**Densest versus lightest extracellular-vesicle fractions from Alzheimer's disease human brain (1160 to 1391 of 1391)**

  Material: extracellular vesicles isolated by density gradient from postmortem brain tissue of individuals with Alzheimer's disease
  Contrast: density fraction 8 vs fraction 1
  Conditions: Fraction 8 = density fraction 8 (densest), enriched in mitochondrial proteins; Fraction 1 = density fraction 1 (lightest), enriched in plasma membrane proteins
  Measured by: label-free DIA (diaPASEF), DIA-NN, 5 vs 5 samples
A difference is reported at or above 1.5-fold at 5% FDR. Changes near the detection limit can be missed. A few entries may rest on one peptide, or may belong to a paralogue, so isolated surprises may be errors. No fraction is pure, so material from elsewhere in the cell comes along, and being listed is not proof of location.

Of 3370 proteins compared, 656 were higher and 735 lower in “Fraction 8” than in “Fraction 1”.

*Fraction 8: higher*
  CTNNA2 Catenin alpha-2 [P26232] [2.5×]
  WDR7 WD repeat-containing protein 7 [Q9Y4E6] [2.5×]
  RAB39B Ras-related protein Rab-39B [Q96DA2] [2.5×]
  PRKACB cAMP-dependent protein kinase catalytic subunit beta [P22694] [2.5×]
  CADPS Calcium-dependent secretion activator 1 [Q9ULU8] [2.5×]
  MLYCD Malonyl-CoA decarboxylase, mitochondrial [O95822] [2.5×]
  GDAP1L1 Ganglioside-induced differentiation-associated protein 1-like 1 [Q96MZ0] [2.4×]
  PGAM5 Serine/threonine-protein phosphatase PGAM5, mitochondrial [Q96HS1] [2.4×]
  CKM Creatine kinase M-type [P06732] [2.4×]
  ARL6IP5 PRA1 family protein 3 [O75915] [2.4×]
  AP3D1 AP-3 complex subunit delta-1 [O14617] [2.4×]
  SYP Synaptophysin [P08247] [2.4×]
  MAPK3/MAPK1 Mitogen-activated protein kinase 3 [P27361] [2.4×]
  PCBP1 Poly(rC)-binding protein 1 [Q15365] [2.4×]
  PLPP3 Phospholipid phosphatase 3 [O14495] [2.4×]
  PLD3 5'-3' exonuclease PLD3 [Q8IV08] [2.4×]
  SEC22B Vesicle-trafficking protein SEC22b [O75396] [2.4×]
  RPS3 Small ribosomal subunit protein uS3 [P23396] [2.3×]
  YWHAH 14-3-3 protein eta [Q04917] [2.3×]
  DSTN Destrin [P60981] [2.3×]
  DBNL Drebrin-like protein [Q9UJU6] [2.3×]
  SNX4 Sorting nexin-4 [O95219] [2.3×]
  NIPSNAP3A Protein NipSnap homolog 3A [Q9UFN0] [2.3×]
  RPS9 Small ribosomal subunit protein uS4 [P46781] [2.3×]
  HSDL2 Hydroxysteroid dehydrogenase-like protein 2 [Q6YN16] [2.3×]
  DPM1 Dolichol-phosphate mannosyltransferase subunit 1 [O60762] [2.3×]
  EPPK1/PLEC Epiplakin [P58107] [2.3×]
  TUBA3C/TUBA3D/TUBA3E/… Tubulin alpha-3C chain [P0DPH7] [2.3×]
  CALR Calreticulin [P27797] [2.3×]
  TANC2 Protein TANC2 [Q9HCD6] [2.3×]
  DBT Lipoamide acyltransferase component of branched-chain alpha-keto acid dehydrogenase complex, mitochondrial [P11182] [2.3×]
  DNAJA1 DnaJ homolog subfamily A member 1 [P31689] [2.3×]
  TMX3 Protein disulfide-isomerase TMX3 [Q96JJ7] [2.3×]
  ACSL3 Fatty acid CoA ligase Acsl3 [O95573] [2.3×]
  HSPD1 60 kDa heat shock protein, mitochondrial [P10809] [2.2×]
  SLC4A4 Electrogenic sodium bicarbonate cotransporter 1 [Q9Y6R1] [2.2×]
  CTNND1 Catenin delta-1 [O60716] [2.2×]
  TMED10 Transmembrane emp24 domain-containing protein 10 [P49755] [2.2×]
  ACOX1 Peroxisomal acyl-coenzyme A oxidase 1 [Q15067] [2.2×]
  P2RY12 P2Y purinoceptor 12 [Q9H244] [2.2×]
  PSMD3 26S proteasome non-ATPase regulatory subunit 3 [O43242] [2.2×]
  CRYAB Alpha-crystallin B chain [P02511] [2.2×]
  SSR4 Translocon-associated protein subunit delta [P51571] [2.2×]
  GABRA5 Gamma-aminobutyric acid receptor subunit alpha-5 [P31644] [2.2×]
  MTHFD1 C-1-tetrahydrofolate synthase, cytoplasmic [P11586] [2.2×]
  LMAN2 Vesicular integral-membrane protein VIP36 [Q12907] [2.2×]
  AP3B1 AP-3 complex subunit beta-1 [O00203] [2.2×]
  GRIA2 Glutamate receptor 2 [P42262] [2.1×]
  RAB31 Ras-related protein Rab-31 [Q13636] [2.1×]
  DMXL2 DmX-like protein 2 [Q8TDJ6] [2.1×]
  SYNGR3 Synaptogyrin-3 [O43761] [2.1×]
  HSD17B12 Very-long-chain 3-oxoacyl-CoA reductase [Q53GQ0] [2.1×]
  ACP2 Lysosomal acid phosphatase [P11117] [2.1×]
  AP2A2/AP2A1 AP-2 complex subunit alpha-2 [O94973] [2.1×]
  CLTC Clathrin heavy chain 1 [Q00610] [2.1×]
  NRBP2 Nuclear receptor-binding protein 2 [Q9NSY0] [2.1×]
  PPIB Peptidyl-prolyl cis-trans isomerase B [P23284] [2.1×]
  ACO2 Aconitate hydratase, mitochondrial [Q99798] [2.1×]
  ACADVL Very long-chain specific acyl-CoA dehydrogenase, mitochondrial [P49748] [2.1×]
  ASAH1 Acid ceramidase [Q13510] [2.1×]
  NCAN Neurocan core protein [O14594] [2.1×]
  USO1 General vesicular transport factor p115 [O60763] [2.1×]
  FIBP Acidic fibroblast growth factor intracellular-binding protein [O43427] [2.1×]
  LRRC8A Volume-regulated anion channel subunit LRRC8A [Q8IWT6] [2.1×]
  PGRMC1 Membrane-associated progesterone receptor component 1 [O00264] [2.1×]
  TECR Very-long-chain enoyl-CoA reductase [Q9NZ01] [2.1×]
  VPS45 Vacuolar protein sorting-associated protein 45 [Q9NRW7] [2.1×]
  DCLK1 Serine/threonine-protein kinase DCLK1 [O15075] [2×]
  ARF6 ADP-ribosylation factor 6 [P62330] [2×]
  MBOAT7 Membrane-bound acylglycerophosphatidylinositol O-acyltransferase MBOAT7 [Q96N66] [2×]
  RTN4 Reticulon-4 [Q9NQC3] [2×]
  ANK2 Ankyrin-2 [Q01484] [2×]
  PCBP2 Poly(rC)-binding protein 2 [Q15366] [2×]
  GFER FAD-linked sulfhydryl oxidase ALR [P55789] [2×]
  HSP90B1 Endoplasmin [P14625] [2×]
  RPN2 Dolichyl-diphosphooligosaccharide--protein glycosyltransferase subunit 2 [P04844] [2×]
  HACD3 Very-long-chain (3R)-3-hydroxyacyl-CoA dehydratase 3 [Q9P035] [2×]
  KIF21A Kinesin-like protein KIF21A [Q7Z4S6] [2×]
  PPP2R1A Serine/threonine-protein phosphatase 2A 65 kDa regulatory subunit A alpha isoform [P30153] [2×]
  CLPTM1 Putative lipid scramblase CLPTM1 [O96005] [2×]
  MOGS Mannosyl-oligosaccharide glucosidase [Q13724] [2×]
  EPB41L2 Band 4.1-like protein 2 [O43491] [2×]
  CAMK2A Calcium/calmodulin-dependent protein kinase type II subunit alpha [Q9UQM7] [2×]
  YWHAG 14-3-3 protein gamma [P61981] [2×]
  TBCB Tubulin-folding cofactor B [Q99426] [2×]
  GDE1 Glycerophosphodiester phosphodiesterase 1 [Q9NZC3] [1.9×]
  CST3 Cystatin-C [P01034] [1.9×]
  HEPACAM Hepatic and glial cell adhesion molecule [Q14CZ8] [1.9×]
  CAMK2D Calcium/calmodulin-dependent protein kinase type II subunit delta [Q13557] [1.9×]
  MYL12B/MYL12A Myosin regulatory light chain 12B [O14950] [1.9×]
  GET3 ATPase GET3 [O43681] [1.9×]
  AP2M1 AP-2 complex subunit mu [Q96CW1] [1.9×]
  SYNGR1 Synaptogyrin-1 [O43759] [1.9×]
  LRPPRC Leucine-rich PPR motif-containing protein, mitochondrial [P42704] [1.8×]
  H2BC12/H2BC11/H2BC17/… Histone H2B type 1-K [O60814] [1.8×]
  DDOST Dolichyl-diphosphooligosaccharide--protein glycosyltransferase 48 kDa subunit [P39656] [1.8×]
  CHID1 Chitinase domain-containing protein 1 [Q9BWS9] [1.8×]
  FH Fumarate hydratase, mitochondrial [P07954] [1.8×]
  SLC12A2 Solute carrier family 12 member 2 [P55011] [1.8×]
  AP2A1 AP-2 complex subunit alpha-1 [O95782] [1.8×]
  SLC1A4 Neutral amino acid transporter A [P43007] [1.8×]
  SLC1A2 Excitatory amino acid transporter 2 [P43004] [1.8×]
  ATP1A2 Sodium/potassium-transporting ATPase subunit alpha-2 [P50993] [1.8×]
  ANO6 Anoctamin-6 [Q4KMQ2] [1.8×]
  TCP1 T-complex protein 1 subunit alpha [P17987] [1.8×]
  GJA1 Gap junction alpha-1 protein [P17302] [1.7×]
  CSNK2A1 Casein kinase II subunit alpha [P68400] [1.7×]

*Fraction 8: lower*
  TXNL1 Thioredoxin-like protein 1 [O43396] [2.2×]
  BSN Protein bassoon [Q9UPA5] [2.2×]
  TALDO1 Transaldolase [P37837] [2.1×]
  RDX Radixin [P35241] [2.1×]
  FGB Fibrinogen beta chain [P02675] [2.1×]
  PAK3/PAK2 Serine/threonine-protein kinase PAK 3 [O75914] [2.1×]
  TMOD2 Tropomodulin-2 [Q9NZR1] [2.1×]
  GRM3 Metabotropic glutamate receptor 3 [Q14832] [2.1×]
  FLNA Filamin-A [P21333] [2.1×]
  SGIP1 SH3-containing GRB2-like protein 3-interacting protein 1 [Q9BQI5] [2.1×]
  CPLX2 Complexin-2 [Q6PUV4] [2.1×]
  ENO1/ENO2/ENO3 Alpha-enolase [P06733] [2.1×]
  TPM3/TPM2/TPM1/… Tropomyosin alpha-3 chain [P06753] [2.1×]
  XPNPEP1 Xaa-Pro aminopeptidase 1 [Q9NQW7] [2.1×]
  SH3GL3 Endophilin-A3 [Q99963] [2.1×]
  ACTN4/ACTN1 Alpha-actinin-4 [O43707] [2.1×]
  TBC1D24 TBC1 domain family member 24 [Q9ULP9] [2.1×]
  LAMTOR2 Ragulator complex protein LAMTOR2 [Q9Y2Q5] [2.1×]
  GNPDA1/GNPDA2 Glucosamine-6-phosphate deaminase 1 [P46926] [2.1×]
  ACP1 Low molecular weight phosphotyrosine protein phosphatase [P24666] [2.1×]
  DPP6 A-type potassium channel modulatory protein DPP6 [P42658] [2.1×]
  C1orf198 Uncharacterized protein C1orf198 [Q9H425] [2.1×]
  ABI1 Abl interactor 1 [Q8IZP0] [2.1×]
  EPRS1 Bifunctional glutamate/proline--tRNA ligase [P07814] [2.1×]
  PTPRZ1 Receptor-type tyrosine-protein phosphatase zeta [P23471] [2.1×]
  SYT5/SYT1/SYT2 Synaptotagmin-5 [O00445] [2.1×]
  TKT Transketolase [P29401] [2.1×]
  WDR77 Methylosome protein WDR77 [Q9BQA1] [2.1×]
  GDI1 Rab GDP dissociation inhibitor alpha [P31150] [2.1×]
  ALDOC Fructose-bisphosphate aldolase C [P09972] [2.1×]
  GNAO1 Guanine nucleotide-binding protein G(o) subunit alpha [P09471] [2×]
  UCHL1 Ubiquitin carboxyl-terminal hydrolase isozyme L1 [P09936] [2×]
  RAB18 Ras-related protein Rab-18 [Q9NP72] [2×]
  CDC37 Hsp90 co-chaperone Cdc37 [Q16543] [2×]
  SLC7A8 Large neutral amino acids transporter small subunit 2 [Q9UHI5] [2×]
  PRDX2 Peroxiredoxin-2 [P32119] [2×]
  GSN Gelsolin [P06396] [2×]
  NPEPPS Puromycin-sensitive aminopeptidase [P55786] [2×]
  CRYL1 Lambda-crystallin homolog [Q9Y2S2] [2×]
  NCS1 Neuronal calcium sensor 1 [P62166] [2×]
  CAND1 Cullin-associated NEDD8-dissociated protein 1 [Q86VP6] [2×]
  CLIC1 Chloride intracellular channel protein 1 [O00299] [2×]
  RAP1B/RAP1A Ras-related protein Rap-1b [P61224] [2×]
  PSMA2 Proteasome subunit alpha type-2 [P25787] [2×]
  STMN1 Stathmin [P16949] [2×]
  DPYSL3 Dihydropyrimidinase-related protein 3 [Q14195] [2×]
  ASRGL1 Isoaspartyl peptidase/L-asparaginase [Q7L266] [2×]
  CLEC2L C-type lectin domain family 2 member L [P0C7M8] [2×]
  CUL5 Cullin-5 [Q93034] [2×]
  GMFB Glia maturation factor beta [P60983] [2×]
  HSPA1L Heat shock 70 kDa protein 1-like [P34931] [2×]
  PLCB1 1-phosphatidylinositol 4,5-bisphosphate phosphodiesterase beta-1 [Q9NQ66] [2×]
  CUL3 Cullin-3 [Q13618] [2×]
  EPHA4 Ephrin type-A receptor 4 [P54764] [2×]
  ITGB2 Integrin beta-2 [P05107] [2×]
  FSCN1 Fascin [Q16658] [1.9×]
  FXYD7 FXYD domain-containing ion transport regulator 7 [P58549] [1.9×]
  DYNLL1 Dynein light chain 1, cytoplasmic [P63167] [1.9×]
  SEPTIN3 Neuronal-specific septin-3 [Q9UH03] [1.9×]
  UBE2N Ubiquitin-conjugating enzyme E2 N [P61088] [1.9×]
  ATP6V1H V-type proton ATPase subunit H [Q9UI12] [1.9×]
  DPYSL4 Dihydropyrimidinase-related protein 4 [O14531] [1.9×]
  CAPN1 Calpain-1 catalytic subunit [P07384] [1.9×]
  PREPL Prolyl endopeptidase-like [Q4J6C6] [1.9×]
  F3 Tissue factor [P13726] [1.9×]
  TPM4 Tropomyosin alpha-4 chain [P67936] [1.9×]
  CSRP1 Cysteine and glycine-rich protein 1 [P21291] [1.9×]
  PLXNC1 Plexin-C1 [O60486] [1.9×]
  STX1B Syntaxin-1B [P61266] [1.9×]
  CTSB Cathepsin B [P07858] [1.9×]
  CACYBP Calcyclin-binding protein [Q9HB71] [1.9×]
  HBD/HBE1/HBB/… Hemoglobin subunit delta [P02042] [1.9×]
  RAP2A/RAP2B/RAP2C Ras-related protein Rap-2a [P10114] [1.9×]
  PLXNA4/PLXNA1 Plexin-A4 [Q9HCM2] [1.9×]
  CPNE4 Copine-4 [Q96A23] [1.9×]
  NACA Nascent polypeptide-associated complex subunit alpha, muscle-specific form [E9PAV3] [1.9×]
  ANXA3 Annexin A3 [P12429] [1.9×]
  DPYSL2 Dihydropyrimidinase-related protein 2 [Q16555] [1.9×]
  FMNL2 Formin-like protein 2 [Q96PY5] [1.9×]
  MCTS1 Malignant T-cell-amplified sequence 1 [Q9ULC4] [1.9×]
  CPNE3 Copine-3 [O75131] [1.9×]
  SEPTIN6/SEPTIN11 Septin-6 [Q14141] [1.9×]
  CAPS Calcyphosin [Q13938] [1.9×]
  IQGAP1 Ras GTPase-activating-like protein IQGAP1 [P46940] [1.9×]
  LANCL1 Glutathione S-transferase LANCL1 [O43813] [1.9×]
  EPHX2 Bifunctional epoxide hydrolase 2 [P34913] [1.9×]
  ATP6V1C1 V-type proton ATPase subunit C 1 [P21283] [1.8×]
  PTPRC Receptor-type tyrosine-protein phosphatase C [P08575] [1.8×]
  NUDT3 Diphosphoinositol polyphosphate phosphohydrolase 1 [O95989] [1.8×]
  TPP2 Tripeptidyl-peptidase 2 [P29144] [1.8×]
  GARS1 Glycine--tRNA ligase [P41250] [1.8×]
  ATP6V1B1/ATP6V1B2 V-type proton ATPase subunit B, kidney isoform [P15313] [1.8×]
  ARF3/ARF1 ADP-ribosylation factor 3 [P61204] [1.8×]
  HNRNPK Heterogeneous nuclear ribonucleoprotein K [P61978] [1.8×]
  SMPD3 Sphingomyelin phosphodiesterase 3 [Q9NY59] [1.8×]
  ATP2B3 Plasma membrane calcium-transporting ATPase 3 [Q16720] [1.8×]
  MDH1 Malate dehydrogenase, cytoplasmic [P40925] [1.8×]
  MAPK1 Mitogen-activated protein kinase 1 [P28482] [1.8×]
  CADM4 Cell adhesion molecule 4 [Q8NFZ8] [1.8×]
  KCNAB2 Voltage-gated potassium channel subunit beta-2 [Q13303] [1.8×]
  CNP 2',3'-cyclic-nucleotide 3'-phosphodiesterase [P09543] [1.8×]
  FGG Fibrinogen gamma chain [P02679] [1.8×]
  CXADR Coxsackievirus and adenovirus receptor [P78310] [1.8×]
  CAPZA2 F-actin-capping protein subunit alpha-2 [P47755] [1.8×]
  CD9 CD9 antigen [P21926] [1.8×]
  CSTB Cystatin-B [P04080] [1.8×]
  ITGAV Integrin alpha-V [P06756] [1.8×]
  SLC7A14 Solute carrier family 7 member 14 [Q8TBB6] [1.8×]
  SEPTIN4 Septin-4 [O43236] [1.8×]
  HSPA2 Heat shock-related 70 kDa protein 2 [P54652] [1.8×]
  RAB2A/RAB2B Ras-related protein Rab-2A [P61019] [1.7×]
  SLC6A1 Sodium- and chloride-dependent GABA transporter 1 [P30531] [1.7×]
  PTPRS Receptor-type tyrosine-protein phosphatase S [Q13332] [1.7×]
  RAB3A Ras-related protein Rab-3A [P20336] [1.7×]
  HSPH1 Heat shock protein 105 kDa [Q92598] [1.7×]
  SYN2 Synapsin-2 [Q92777] [1.7×]
  NAPG Gamma-soluble NSF attachment protein [Q99747] [1.7×]
  PRRT2 Proline-rich transmembrane protein 2 [Q7Z6L0] [1.6×]
  GNAI2 Guanine nucleotide-binding protein G(i) subunit alpha-2 [P04899] [1.6×]
  ATP1A3 Sodium/potassium-transporting ATPase subunit alpha-3 [P13637] [1.6×]
  RAB1B Ras-related protein Rab-1B [Q9H0U4] [1.6×]
  PFKM ATP-dependent 6-phosphofructokinase, muscle type [P08237] [1.6×]
  ATP6V1A V-type proton ATPase catalytic subunit A [P38606] [1.6×]
  FLOT2 Flotillin-2 [Q14254] [1.5×]
  PSMB3 Proteasome subunit beta type-3 [P49720] [1.5×]